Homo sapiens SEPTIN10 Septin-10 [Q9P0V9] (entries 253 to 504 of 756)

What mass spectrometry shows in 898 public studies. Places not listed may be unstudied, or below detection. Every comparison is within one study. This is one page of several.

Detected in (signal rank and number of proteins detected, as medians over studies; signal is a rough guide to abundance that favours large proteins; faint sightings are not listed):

medulloblastoma [no. 2400 of 7700 (2 studies, 1900 to 2900)]
pancreatic duct-like organoids [no. 2000 of 5200 (2 studies, 1800 to 2100)]
skin fibroblasts [no. 1700 of 3900 (6 studies, 1500 to 2700)]
MDA-MB-231-LM2 cells [no. 2000 of 5600 (1 study)]
adrenal gland [no. 2200 of 6300 (3 studies, 1700 to 3100)]
HGEK-16 gingival keratinocytes (Homo sapiens with Aggregatibacter actinomycetemcomitans) [no. 1600 of 3300 (1 study)]
1BR3-hTERT cells [no. 2400 of 7400 (1 study)]
tumor [no. 2200 of 6200 (1 study)]
glioma stem cells [no. 2600 of 8500 (2 studies, 2000 to 3100)]
brain endothelial cells [no. 2600 of 8500 (1 study)]
VM-Cub-1 cells [no. 1400 of 2400 (1 study)]
DAOY cells [no. 2100 of 5900 (2 studies, 1600 to 2700)]
placental villi [no. 1600 of 3200 (1 study)]
MDA-MB-231 cells [no. 1900 of 4900 (27 studies, middle half 1600 to 2700)]
dermal fibroblasts [no. 2100 of 5900 (5 studies, 1600 to 4200)]
dentate gyrus [no. 1900 of 4900 (1 study)]
bone marrow stromal stem cells [no. 1700 of 3700 (1 study)]
anus [no. 1400 of 2600 (1 study)]
PL45 cells [no. 1400 of 2500 (1 study)]
BLM cells [no. 2500 of 7700 (1 study)]
MIA PaCa-2 cells [no. 2100 of 5600 (10 studies, middle half 1800 to 2400)]
kidney endothelial cells [no. 2600 of 8500 (1 study)]
brain [no. 2000 of 5100 (3 studies, 1000 to 3800)]
HGEK-16 gingival keratinocytes (Homo sapiens with Aggregatibacter aphrophilus) [no. 1600 of 3300 (1 study)]
myospheres [no. 1400 of 2500 (1 study)]
A549-ACE2 cells (Homo sapiens with Severe acute respiratory syndrome-related coronavirus) [no. 2100 of 5700 (1 study)]
ECRF24 cells [no. 1600 of 3300 (1 study)]
SK-MEL-147 cells [no. 2500 of 8000 (1 study)]
aortic endothelial cells [no. 2200 of 6100 (2 studies, 2100 to 2300)]
LM2 cells [no. 2400 of 7400 (1 study)]
fibroblasts (Homo sapiens with human cytomegalovirus) [no. 2300 of 6600 (1 study)]
HCC1937 cells [no. 1800 of 4100 (1 study)]
breast [no. 2200 of 5900 (3 studies, 1100 to 2600)]
HGEK-16 gingival keratinocytes (Homo sapiens with Aggregatibacter aphrophilus with Aggregatibacter actinomycetemcomitans) [no. 1700 of 3300 (1 study)]
kidney cortex [no. 2300 of 6200 (1 study)]
SK-OV-3 cells [no. 2000 of 4900 (2 studies, 1600 to 2400)]
jejunal enteroids [no. 2400 of 6700 (1 study)]
SiHa cells (Homo sapiens with Human papillomavirus type 16) [no. 1800 of 3900 (1 study)]
ovarian tumor [no. 2500 of 7300 (3 studies, 2000 to 3300)]
right atrial appendage [no. 1800 of 3900 (1 study)]
substantia nigra [no. 2000 of 5000 (2 studies, 1400 to 2700)]
H1975 cells [no. 1600 of 3000 (1 study)]
metastatic pancreatic ductal adenocarcinoma tumor [no. 2400 of 7000 (1 study)]
KM12 cells [no. 2100 of 5500 (2 studies, 1500 to 2800)]
DLD-1 cells [no. 1800 of 3800 (9 studies, middle half 1700 to 2000)]
BT-20 cells [no. 1800 of 4000 (1 study)]
CA1 region of hippocampus [no. 2100 of 5300 (1 study)]
iPS cells [no. 1800 of 3800 (4 studies, 1700 to 2200)]
SNU-C5 cells (Homo sapiens with Escherichia coli) [no. 2800 of 9100 (1 study)]
anterior lens capsule [no. 2200 of 5500 (1 study)]
A2780 cells [no. 2500 of 7300 (3 studies, 1500 to 3000)]
left ventricle [no. 2100 of 5000 (5 studies, 1500 to 2200)]
SKOV3-IP1 cells [no. 2400 of 6300 (1 study)]
iPSC-derived midbrain progenitor cells [no. 2400 of 6700 (1 study)]
DKFZ-BT66 cells [no. 2300 of 5700 (1 study)]
mesenchymal stem cells [no. 2100 of 4800 (4 studies, 1800 to 2600)]
kidney [no. 1800 of 3800 (4 studies, 1200 to 2400)]
SUIT-2 cells [no. 1500 of 2500 (1 study)]
prostate tumor orthograft (Homo sapiens with Mus musculus) [no. 1700 of 3100 (1 study)]
H4 neuroglioma cells [no. 1800 of 3500 (1 study)]
OVSAHO cells [no. 2100 of 5000 (1 study)]
NCH82 cells [no. 1500 of 2600 (1 study)]
kidney tubular epithelial cells [no. 2900 of 9200 (1 study)]
EBC-1 cells [no. 2500 of 7100 (1 study)]
cardiac fibroblasts [no. 1900 of 3900 (1 study)]
Huh7 cells (Homo sapiens with SARS coronavirus) [no. 2400 of 6500 (1 study)]
placental villi (Homo sapiens with Zika virus) [no. 1700 of 3200 (1 study)]
LS180 cells [no. 3100 of 11000 (1 study)]
embryonic stem cells [no. 2600 of 7200 (5 studies, 1100 to 4000)]
heart [no. 2000 of 4200 (3 studies, 1700 to 2400)]
HGEK-16 gingival keratinocytes [no. 1700 of 3100 (1 study)]
HMEC-1 cells [no. 1800 of 3300 (1 study)]
HPAF-II cells [no. 1600 of 2700 (3 studies, 1300 to 1800)]
SNU-C5 cells [no. 2700 of 8000 (1 study)]
heart left ventricle [no. 2300 of 5500 (3 studies, 1800 to 3800)]
synovial fibroblasts [no. 2400 of 6000 (1 study)]
fibroblasts [no. 2300 of 5700 (6 studies, 960 to 2700)]
left ventricle myocardium [no. 1600 of 2700 (2 studies, 1300 to 1900)]
glomeruli [no. 1900 of 4000 (2 studies, 1200 to 2700)]
WM-266-4 cells [no. 1500 of 2500 (1 study)]
gastric cancer cell lines [no. 2700 of 7500 (1 study)]
WM239A cells [no. 2600 of 7200 (1 study)]
RH36 cells [no. 2000 of 4300 (1 study)]
Ishikawa cells [no. 2300 of 5400 (2 studies, 1700 to 2900)]
UMRC-2 cells [no. 1500 of 2400 (1 study)]
microglia [no. 2700 of 7200 (1 study)]
Huh7 cells [no. 2700 of 7300 (10 studies, middle half 2100 to 3300)]
HPAC cells [no. 1500 of 2400 (1 study)]
keratinocytes [no. 2000 of 4100 (6 studies, 730 to 2700)]
alveolar type 2 epithelial cells [no. 1600 of 2600 (1 study)]
HFF-1 cells (Homo sapiens with Human betaherpesvirus 5) [no. 2200 of 5100 (1 study)]
podocytes [no. 1700 of 2900 (1 study)]
iPSC-derived microglia [no. 2600 of 6700 (2 studies, 1700 to 3500)]
92-1 cells [no. 1700 of 2900 (1 study)]
oral squamous cell carcinoma [no. 2100 of 4600 (1 study)]
MO3.13 cells [no. 1800 of 3200 (1 study)]
NCI-H1568 cells [no. 2700 of 7200 (1 study)]
HSMM-C3 cells [no. 2100 of 4100 (1 study)]
MFM223 and MDA-MB-231 cells [no. 2700 of 6900 (1 study)]
visceral adipose tissue [no. 1600 of 2400 (2 studies, 1500 to 1600)]
dermal microvascular endothelial cells [no. 2600 of 6700 (2 studies, 2100 to 3100)]
BT-549 cells [no. 2500 of 5900 (4 studies, 2300 to 3400)]
MCF7-TR cells [no. 1800 of 3100 (1 study)]
tumor interstitial fluid [no. 1500 of 2200 (1 study)]
medulloblastoma tumor [no. 2900 of 8300 (1 study)]
cerebellum [no. 1900 of 3500 (4 studies, 1100 to 2300)]
perirhinal cortex [no. 2300 of 4900 (1 study)]
H460 cells [no. 1800 of 3000 (1 study)]
SH-SY5Y cells [no. 2900 of 8000 (10 studies, middle half 2400 to 3800)]
lung tumor [no. 2300 of 4700 (5 studies, 1400 to 3100)]
mesangial cells [no. 2700 of 6800 (1 study)]
Huh7 cells (Homo sapiens with MERS coronavirus) [no. 2700 of 6900 (1 study)]
colon [no. 2200 of 4400 (5 studies, 1000 to 3200)]
ChiPS4 cells [no. 2000 of 3900 (1 study)]
colon mucosa [no. 2000 of 3700 (4 studies, 1200 to 2800)]
HT-1080 cells [no. 2300 of 5000 (5 studies, 2200 to 3100)]
VCaP cells [no. 2600 of 6300 (2 studies, 1800 to 3400)]
OV231 cells [no. 2800 of 7200 (1 study)]
exocrine pancreas parenchyma [no. 2600 of 5900 (1 study)]
breast tumor [no. 2000 of 3700 (4 studies, 2000 to 3000)]
SW48 cells [no. 1900 of 3400 (1 study)]
colorectal cancer organoids [no. 2700 of 6300 (2 studies)]
occipital artery [no. 2200 of 4200 (1 study)]
differentiated neural progenitor cells [no. 2600 of 5900 (1 study)]
neuroepithelial stem cells [no. 1900 of 3200 (1 study)]
GSC456 glioblastoma stem cells [no. 2800 of 7000 (1 study)]
NCI-H23 cells [no. 2500 of 5400 (2 studies, 1300 to 3600)]
neuroblastoma cells [no. 2100 of 3800 (1 study)]
midbrain organoids [no. 2700 of 6300 (1 study)]
LPS141 cells [no. 2700 of 6600 (1 study)]
hepatic progenitor cells [no. 2000 of 3400 (1 study)]
SaOS-2 cells [no. 2500 of 5400 (2 studies, 2400 to 2600)]
EGI-1 cells [no. 2600 of 5800 (1 study)]
SK-HEP-1 cells [no. 2100 of 3600 (1 study)]
liver [no. 2400 of 4900 (13 studies, middle half 1800 to 2800)]
RKO cells [no. 2600 of 5600 (8 studies, middle half 2300 to 2700)]
teratoma [no. 2000 of 3400 (1 study)]
craniopharyngioma [no. 2100 of 3600 (1 study)]
entorhinal cortex [no. 2400 of 4800 (1 study)]
thyroid gland [no. 2200 of 4100 (2 studies, 2100 to 2300)]
prostate [no. 1700 of 2500 (3 studies, 190 to 2700)]
nasal mucosa [no. 2200 of 4000 (1 study)]
liver metastasis [no. 2900 of 7000 (1 study)]
OE33 cells [no. 2600 of 5500 (1 study)]
diffuse intrinsic pontine glioma cells [no. 2100 of 3800 (1 study)]
pancreatic tumor [no. 3000 of 7600 (3 studies, 1800 to 3300)]
tonsil [no. 2100 of 3600 (2 studies, 1500 to 2700)]
OVCAR-3 cells [no. 3200 of 8700 (2 studies, 2500 to 4000)]
cardiac microtissue [no. 2000 of 3300 (1 study)]
A375 cells [no. 2700 of 6000 (10 studies, middle half 2400 to 2800)]
trophectoderm-like cells [no. 3300 of 8600 (1 study)]
prostate cancer cells [no. 3200 of 8400 (2 studies, 3000 to 3400)]
primary hepatocytes [no. 2600 of 5400 (2 studies, 2400 to 2800)]
circulating osteoprogenitor cells [no. 1900 of 2900 (1 study)]
HepG2 cells [no. 3000 of 7200 (15 studies, middle half 2200 to 3500)]
glioblastoma cells [no. 2100 of 3400 (6 studies, 570 to 3900)]
cholangiocytes [no. 3100 of 7500 (1 study)]
Caco-2 cells [no. 2500 of 4900 (6 studies, 1100 to 3100)]
C-28/I2 cells [no. 2200 of 3800 (1 study)]
OKF6/TERT1 cells [no. 2300 of 4100 (1 study)]
TIG-3 cells [no. 2900 of 6700 (1 study)]
neural progenitor cells [no. 2900 of 6500 (4 studies, 1400 to 3700)]
SK-N-SH cells (Homo sapiens with Severe acute respiratory syndrome coronavirus 2) [no. 2400 of 4600 (1 study)]
neural stem cell spheroids [no. 1900 of 2600 (1 study)]
iPSC-derived endothelial cells [no. 3000 of 6700 (1 study)]
adipose-derived stem cells [no. 2000 of 3100 (1 study)]
OMM2.3 cells [no. 2100 of 3300 (1 study)]
nasal epithelium ALI culture [no. 2400 of 4300 (1 study)]
melanoma tumor [no. 1900 of 2700 (1 study)]
IMR-90 cells [no. 3100 of 7500 (1 study)]
BT-474 cells [no. 2800 of 5800 (4 studies, 1700 to 3600)]
Patu-T cells [no. 1900 of 2800 (1 study)]
H441 cells [no. 3200 of 7700 (2 studies)]
pheochromocytoma cells [no. 2200 of 3600 (1 study)]
stratum corneum [no. 2200 of 3500 (1 study)]
dermal lymphatic endothelial cells [no. 2500 of 4600 (1 study)]
glioblastoma stem cells [no. 2100 of 3400 (1 study)]
nasal epithelium ALI culture (Homo sapiens with Severe acute respiratory syndrome coronavirus 2) [no. 2400 of 4300 (1 study)]
iPSC-derived retinal pigment epithelium [no. 3200 of 7600 (1 study)]
hippocampus [no. 2400 of 4200 (3 studies, 1900 to 2400)]
bone marrow mesenchymal stem cells [no. 2300 of 4000 (1 study)]
hepatocyte spheroids [no. 2100 of 3400 (2 studies, 1900 to 2300)]
trophectoderm stem cells [no. 2000 of 3000 (1 study)]
trophoblast stem cells [no. 2700 of 5200 (2 studies, 2300 to 3000)]
dental pulp stem cells [no. 2400 of 4400 (1 study)]
stem cell-derived cerebral organoids [no. 2800 of 5600 (1 study)]
CuFi-5 cells [no. 2300 of 3700 (1 study)]
colon organoids [no. 2200 of 3300 (3 studies, 1100 to 3100)]
143B cells [no. 2500 of 4500 (1 study)]
interventricular septum [no. 2800 of 5400 (1 study)]
pancreatic cancer cell lines [no. 2200 of 3500 (1 study)]
ileum [no. 2200 of 3500 (1 study)]
HSC-6 cells [no. 2200 of 3200 (1 study)]
melanoma [no. 3200 of 7300 (3 studies, 2000 to 3600)]
neural stem cells [no. 3500 of 8400 (2 studies, 3200 to 3800)]
EA.hy926 cells [no. 3400 of 7900 (2 studies, 3200 to 3600)]
skeletal muscle [no. 2600 of 4700 (3 studies, 1800 to 2800)]
hepatocytes [no. 2700 of 5100 (3 studies, 1800 to 2900)]
U251 cells [no. 2800 of 5400 (3 studies, 2100 to 4800)]
iPSC-derived macrophages [no. 2600 of 4500 (4 studies, 1700 to 6000)]
DKFZ-BT40 cells [no. 2900 of 5600 (1 study)]
Huh7 cells (Homo sapiens with Severe acute respiratory syndrome coronavirus 2) [no. 3000 of 5900 (2 studies, 2500 to 3400)]
HCT-15 cells [no. 3000 of 5900 (2 studies, 2300 to 3700)]
SK-N-BE(2) cells [no. 3200 of 6600 (2 studies, 2700 to 3600)]
SCC-25 cells [no. 2200 of 3300 (1 study)]
colorectal tumor [no. 2500 of 4000 (3 studies, 1400 to 2700)]
HAP1 cells [no. 3300 of 7100 (8 studies, middle half 3200 to 3800)]
monocyte-derived macrophages [no. 3000 of 5800 (5 studies, 2700 to 4500)]
iPSC-derived neurons [no. 3400 of 7500 (4 studies, 1400 to 5400)]
temporal cortex [no. 2900 of 5300 (1 study)]
exocrine pancreas [no. 3000 of 5800 (2 studies, 2200 to 3800)]
kidney tubulointerstitium [no. 3300 of 6800 (1 study)]
Caco-2 cells (Homo sapiens with Severe acute respiratory syndrome coronavirus 2) [no. 2800 of 5100 (4 studies, 1800 to 3000)]
endometrium [no. 2500 of 4000 (1 study)]
A549-ACE2 cells (Homo sapiens with Severe acute respiratory syndrome coronavirus 2) [no. 3000 of 5700 (3 studies, 2000 to 3300)]
induced neurons [no. 3200 of 6500 (2 studies, 530 to 5900)]
SW1463 cells [no. 3700 of 8600 (1 study)]
HepAD38 cells [no. 2700 of 4400 (1 study)]
bile duct [no. 2700 of 4600 (1 study)]
valve interstitial cells [no. 3500 of 7600 (1 study)]
HEK293A cells [no. 2700 of 4400 (1 study)]
mammary epithelial and breast cancer cell lines [no. 2700 of 4300 (1 study)]
astrocytes (Homo sapiens with Human immunodeficiency virus 1 with Severe acute respiratory syndrome coronavirus 2) [no. 3000 of 5600 (1 study)]
QBI-293 cells [no. 3400 of 7000 (1 study)]
cerebral cortex [no. 3000 of 5500 (4 studies, 2000 to 3500)]
brain microvascular endothelial cells [no. 3300 of 6500 (2 studies, 3000 to 3600)]
HK-2 cells (Homo sapiens with Severe acute respiratory syndrome coronavirus 2) [no. 2700 of 4300 (1 study)]
A549-ACE2 cells [no. 3100 of 5700 (3 studies, 2100 to 3300)]
TT cells [no. 3700 of 8100 (1 study)]
astrocytes (Homo sapiens with Severe acute respiratory syndrome coronavirus 2) [no. 3100 of 5600 (1 study)]
HEK293T cells [no. 3500 of 7000 (11 studies, middle half 3000 to 4500)]
HMC3 cells [no. 3800 of 8200 (1 study)]
telencephalic organoids [no. 3200 of 5900 (1 study)]
bone marrow mesenchymal stromal cells [no. 2900 of 4800 (2 studies, 2000 to 3900)]
low-grade serous ovarian carcinoma cell lines [no. 3100 of 5500 (1 study)]
macrophages [no. 2600 of 3900 (1 study)]
T47D cells [no. 3200 of 5600 (5 studies, 1400 to 3900)]
astrocytes [no. 3200 of 5600 (1 study)]
KM12L4a cells [no. 3200 of 5600 (1 study)]
colon goblet cells [no. 3500 of 6800 (1 study)]
ovarian carcinoma [no. 2800 of 4400 (1 study)]
foreskin fibroblasts [no. 3100 of 5100 (2 studies, 1800 to 4300)]
HEK293 cells [no. 3600 of 7100 (20 studies, middle half 2800 to 3800)]
iPSC-derived neural cells [no. 3900 of 8300 (1 study)]
SW620 cells [no. 3900 of 7900 (1 study)]
MM.1S cells [no. 3600 of 6900 (4 studies, 2600 to 4000)]
A375R cells [no. 3300 of 5600 (1 study)]
fibroblasts (Homo sapiens with Human betaherpesvirus 5) [no. 3600 of 6900 (1 study)]
iPSC-derived midbrain dopaminergic neurons [no. 3600 of 6800 (2 studies)]
A549 cells (Homo sapiens with Severe acute respiratory syndrome coronavirus 2) [no. 3000 of 4500 (3 studies, 2400 to 3700)]
SK-BR-3 cells [no. 3300 of 5600 (1 study)]
jejunal mucosa [no. 3500 of 6400 (1 study)]